== Ngef – Ephexin-1, Mus musculus ==

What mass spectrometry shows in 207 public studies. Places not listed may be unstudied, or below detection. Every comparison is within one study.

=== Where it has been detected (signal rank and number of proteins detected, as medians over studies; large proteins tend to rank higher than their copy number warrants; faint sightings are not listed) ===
* astrocytes	#690 of 6200 (1 study)
* prefrontal cortex	#700 of 5600 (4 studies, 380 to 880)
* forebrain excitatory neurons	#680 of 4700 (1 study)
* frontal cortex	#820 of 5400 (2 studies, 640 to 990)
* striatum	#780 of 4700 (11 studies, middle half 570 to 810)
* cerebral cortex	#920 of 4800 (14 studies, middle half 620 to 1100)
* nucleus accumbens	#600 of 1900 (3 studies, 520 to 950)
* cortex	#810 of 3400 (4 studies, 500 to 1300)
* nucleus pulposus	#990 of 4300 (1 study)
* lens fiber cells	#760 of 2300 (1 study)
* brain	#1100 of 4400 (44 studies, middle half 860 to 1500)
* caudate putamen	#710 of 1500 (1 study)
* primary neurons	#1900 of 9200 (1 study)
* corpus callosum	#1400 of 5100 (2 studies, 810 to 2000)
* midbrain	#1500 of 5100 (1 study)
* motor cortex	#1000 of 2100 (1 study)
* olfactory bulb	#1700 of 5200 (2 studies, 1000 to 2300)
* hippocampus	#1600 of 4800 (31 studies, middle half 1400 to 1800)
* medial prefrontal cortex	#1100 of 2400 (1 study)
* full-grown oocytes	#1600 of 4200 (1 study)
* hippocampal neurons	#2200 of 7300 (2 studies, 1800 to 2700)
* cortical neurons	#1900 of 5500 (6 studies, 1000 to 2800)
* forebrain	#2300 of 7600 (1 study)
* MII oocytes	#1900 of 5200 (2 studies, 1700 to 2100)
* late 1-cell embryo	#1900 of 5200 (2 studies, 1800 to 2100)
* muscle	#1600 of 3500 (1 study)
* thalamus	#2600 of 8800 (1 study)
* late 2-cell embryo	#2100 of 5200 (2 studies, 2000 to 2200)
* dentate gyrus granule cell layer	#1800 of 3700 (1 study)
* hypothalamus	#2400 of 6200 (6 studies, 1900 to 2900)
* dentate gyrus	#2200 of 4700 (1 study)
* mini-oocytes	#2500 of 6000 (1 study)
* thoracic aorta	#2900 of 7900 (1 study)
* cortical neurons (Mus musculus with West Nile virus)	#2400 of 4800 (1 study)
* cultured hippocampal neurons	#2300 of 4400 (1 study)
* oocytes	#2200 of 3600 (2 studies, 2100 to 2200)
* cortico-hippocampal neurons	#2200 of 3800 (1 study)
* hepatoma cells	#3500 of 8600 (1 study)
* inhibitory forebrain neurons	#2400 of 3800 (1 study)
* hippocampal CA pyramidal cell layer	#2500 of 3800 (1 study)
* retina	#3500 of 7300 (1 study)
* ileum	#3200 of 6100 (1 study)
* C2C12 cells	#3500 of 7200 (1 study)
* liver	#3400 of 6400 (31 studies, middle half 2800 to 3800)
* colon epithelial cells	#3600 of 7300 (2 studies, 3100 to 4100)
* brain endothelial cells	#3700 of 7200 (1 study)
* distal colon	#3400 of 6000 (1 study)
* cerebellum	#3500 of 6300 (2 studies, 2900 to 4000)
* hepatocytes	#3900 of 7700 (2 studies, 3800 to 4000)
* tenocytes	#3500 of 6200 (1 study)
* proximal colon	#3500 of 5900 (1 study)
* kidney	#3700 of 5900 (11 studies, middle half 3100 to 4000)
* LLC cells	#3700 of 5500 (1 study)
* colon epithelium (Mus musculus with Citrobacter rodentium)	#4000 of 6300 (1 study)
* colon	#4400 of 6800 (4 studies, 1700 to 6100)
* NSC-34 cells	#4300 of 6300 (1 study)
* N9 microglia	#4300 of 6300 (1 study)
* small intestine	#4500 of 6900 (1 study)
* embryonic fibroblasts	#4600 of 6900 (1 study)
* large intestine	#4800 of 7300 (1 study)
* kidney tubules	#4600 of 6600 (1 study)
* spinal cord stem cell cultures	#5200 of 7700 (1 study)
* lung	#5800 of 9100 (3 studies, 2100 to 6400)

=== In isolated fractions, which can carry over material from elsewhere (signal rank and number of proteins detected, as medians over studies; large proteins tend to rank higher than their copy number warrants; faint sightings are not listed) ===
* cerebral cortex, synaptoneurosomes	#370 of 8600 (1 study)
* brain, synaptic vesicles	#370 of 3100 (1 study)
* striatum, synaptosomes	#810 of 7800 (1 study)
* cerebral cortex, synaptosomes	#830 of 6400 (2 studies, 400 to 1300)
* cerebral cortex, cytosol	#1000 of 8200 (1 study)
* brain, myelin	#480 of 1600 (1 study)
* hippocampus, autophagic vesicles	#540 of 1800 (1 study)
* brain, extracellular vesicles	#600 of 2300 (2 studies, 230 to 980)
* striatum, synaptic membranes	#750 of 3000 (1 study)
* cortical neuron neurites, neurites	#1000 of 4500 (1 study)
* brain, synaptoneurosomes	#1100 of 4300 (1 study)
* cortical neuron soma, soma	#1300 of 5800 (1 study)
* brain, membranes	#1100 of 4600 (1 study)
* hippocampus, synaptosomes	#1500 of 5000 (3 studies, 770 to 2300)
* hippocampus, cytosol	#2100 of 7800 (1 study)

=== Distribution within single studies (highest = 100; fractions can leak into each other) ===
* brain 100, liver 24, kidney 21
* MII oocytes 100, late 1-cell embryo 97, late 2-cell embryo 88, 4-cell embryo 78, down to blastocyst 30
* cerebral cortex 100, hippocampus 43, cerebellum 19
* brain 100, liver 32, kidney 32
* brain 100, kidney 20, liver 18, large intestine 14, down to lung 8
* dorsal spinal cord 100, paw skin 31, dorsal root ganglion 17
* frontal cortex 100, striatum 61, olfactory bulb 50, hippocampus 37, down to cerebellum 5

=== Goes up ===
* 4 weeks vs 1 week of age — brain of C57BL/6J mice — 1.6x (n=9)
* day 3 vs day 0 of reprogramming, wild-type — mouse embryonic fibroblasts and early iPSC colonies during reprogramming with Yamanaka factors — quantified only in WT day 3 (n=3)
* Ctu1 knockout vs control, both with 50 nM rapamycin — mouse EPP2 pancreatic cancer cells with doxycycline-induced Cas9 — 1.7x (n=5)
* Elp3 knockout vs control, both with 50 nM rapamycin — mouse EPP2 pancreatic cancer cells with doxycycline-induced Cas9 — 2.2x (n=5)
* 50 nM rapamycin (40 h) vs DMSO in Elp3 knockout cells — mouse EPP2 pancreatic cancer cells with doxycycline-induced Cas9 — 1.6x (n=5)
* differentiated enterocyte-like state (Wnt inhibition with IWP-2) vs crypt-like state (Wnt stimulation with CHIR99021) — mini-gut organoids grown from mouse Lgr5+ intestinal stem cells in Matrigel — 1.5x (n=3)
* 4 weeks vs 1 week of age — kidney of C57BL/6J mice — 2.2x (n=10)
* NPLC0393 vs no NPLC0393, both with CCl4 — liver of male C57BL/6 mice — 1.4x (n=3)
* P0 vs E17 — neocortex lysate of CD-1 mice — 2.7x (n=3)
* postnatal day 5 vs day 2 — oocytes isolated from mouse ovaries — quantified only in P5 (n=6)

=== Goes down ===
* wild-type C. rodentium-attached cells (6 dpi) vs uninfected — EpCAM+ colonic epithelial cells sorted from distal colon of C57BL/6 mice — 1.8x (n=3)
* CRM12 C. rodentium-attached cells (6 dpi) vs uninfected — EpCAM+ colonic epithelial cells sorted from distal colon of C57BL/6 mice — 1.7x (n=3)
* CYLD-deficient vs wild-type, day 3 of reprogramming — mouse embryonic fibroblasts and early iPSC colonies during reprogramming with Yamanaka factors — 1.9x (n=3)
* CYLD-deficient vs wild-type, day 4 of reprogramming — mouse embryonic fibroblasts and early iPSC colonies during reprogramming with Yamanaka factors — 1.9x (n=3)
* Tg-SwDI vs wild type, both placebo treated — hippocampus of female mice — 1.4x (n=4)
* wild-type Citrobacter rodentium infection vs uninfected — intestinal epithelial cells isolated from the colon of mice — 1.5x (n=2)
* sepsis-associated acute kidney injury vs sepsis without kidney injury, both 24 h after LPS — kidney of adult male C57BL/6 mice — 1.6x (n=6)
* 4F mini-oocytes (day 21) vs in vivo fully grown oocytes — oocyte-like cells (mini-oocytes) induced in culture from mouse embryonic stem cells vs fully grown oocytes collected from ovaries of mice — 1.9x (n=3)
* 8F mini-oocytes (day 21) vs in vivo fully grown oocytes — oocyte-like cells (mini-oocytes) induced in culture from mouse embryonic stem cells vs fully grown oocytes collected from ovaries of mice — 2.1x (n=3)
* 24 h 2D culture of primary hepatocytes vs whole liver — primary hepatocytes isolated from liver of adult male C57BL/6NTac mice and 2D-cultured vs liver of adult male C57BL/6NTac mice — 1.9x (n=8)
* R6/2 vs non-carrier, both with astrocyte-targeted ZFP — striatum of mice — 2.3x (n=3)

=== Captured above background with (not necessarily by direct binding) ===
* C15-TurboID proximity labeling vs 802-TurboID control — streptavidin pull-downs from mouse cells expressing ectromelia virus C15 protein constructs — 2.3x (n=5)

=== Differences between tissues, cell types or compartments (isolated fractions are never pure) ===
* brain capillary fraction vs whole brain lysate — Mus musculus — 11x lower (n=4)
* isolated brain endothelial cells vs full brain tissue — Mus musculus — 13x lower (n=4)
* cerebellum vs frontal cortex — Mus musculus — 21x lower (n=8)
* dentate gyrus granule cells vs CA pyramidal cells — Mus musculus — 1.8x higher (n=2)
* dorsal spinal cord vs dorsal root ganglia — Mus musculus — 5.9x higher (n=6)
* hippocampus vs cerebral cortex — Mus musculus — 2.3x lower (n=16)
* kidney vs brain — Mus musculus — 4.9x lower (n=2)
* kidney vs brain — Mus musculus — 3.2x lower (n=2)
* liver vs brain — Mus musculus — 4.1x lower (n=2)
* liver vs brain — Mus musculus — 3.2x lower (n=2)

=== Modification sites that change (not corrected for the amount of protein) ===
* S678 phosphorylation (Q8CHT1): high KCl (56 mM, 5 min) vs low KCl (5.6 mM, 5 min) — cultured hippocampal neurons from mouse embryos (DIV21) — 2.1x higher (n=4)
* S678 phosphorylation (Q8CHT1): pilocarpine-induced status epilepticus vs mock treatment, both 4 h after, diazepam given to both — hippocampus of adult male C57BL/6N mice — 1.5x lower (n=4)
* S84 phosphorylation (Q8CHT1): long-acting glucagon analogue vs vehicle, chow diet — liver of mice — 3x higher (n=4)